## Small molecules in human adolescent urine from an urban asthma cohort (reversed-phase, negative mode)

Random-catch urine was collected from urban teenagers, most with asthma, at seasonal visits during a year-long study of exposures such as tobacco smoke, polycyclic aromatic hydrocarbons, phthalates and volatile organic compounds. The samples were profiled by high-resolution metabolomics using reversed-phase chromatography in negative ion mode, which favours organic acids and other anionic compounds. Samples from all visits are pooled here.

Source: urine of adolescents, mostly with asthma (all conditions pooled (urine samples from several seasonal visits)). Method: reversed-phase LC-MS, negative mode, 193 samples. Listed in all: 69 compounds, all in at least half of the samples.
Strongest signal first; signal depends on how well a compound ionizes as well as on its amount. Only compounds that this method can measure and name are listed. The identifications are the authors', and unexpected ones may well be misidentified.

Hippuric acid
Uric acid
Aconitic acid
Creatinine
Gluconic acid
Suberic acid
Uridine
2-Oxoglutaric acid
Pimelic acid
5-Hydroxyindoleacetic acid
Citramalic acid
3-Hydroxy-3-methylglutaric acid
N-Acetylleucine
Xanthine
Vanillylmandelic acid
Mevalonic acid
4-Acetamidobutanoic acid
Glutamine
Histidine
Aminoadipic acid
Gulonolactone
Kynurenic acid
Homogentisic acid
N-Acetylaspartic acid
Tyrosine
3-(2-Hydroxyphenyl)propanoic acid
Uracil
Oxalic acid
Glutamic acid
Pantothenic acid
Tryptophan
3-Hydroxyanthranilic acid
Caffeic acid
N-Acetylneuraminic acid
Ferulic acid
N-Acetylphenylalanine
Aspartic acid
2-Oxoadipic acid
6-Hydroxynicotinic acid
Quinic acid
3,4-Dihydroxymandelic acid
Phenylalanine
Heptadecanoic acid
Glycocholic acid
3-Methoxytyrosine
Pyridoxal
Glycerophosphoric acid
Serine
Dopamine
Phenylacetic acid
Shikimic acid
Pyridoxine
Ribose 5-phosphate
Glyceric acid
Ureidopropionic acid
Imidazoleacetic acid
Caprylic acid
N-Acetyllysine
gamma-Linolenic acid
Acetylglycine
Guanidinosuccinic acid
cAMP
Indoleacetaldehyde
Cystine
Tetrahydrocortisol
Lysine
Retinoic acid
Docosahexaenoic acid
Arachidic acid

Hippuric acid, a glycine conjugate of benzoic acid formed from dietary and microbial precursors, leads the list, followed by uric acid, aconitic acid and creatinine, all major urinary solutes. Many other entries are organic and dicarboxylic acids such as suberic, pimelic and 2-oxoglutaric acids, along with catecholamine and serotonin end products like vanillylmandelic acid and 5-hydroxyindoleacetic acid. Plant-derived compounds such as caffeic, ferulic and quinic acids reflect diet. The samples include repeat seasonal visits from the same children, so they represent fewer individuals than samples.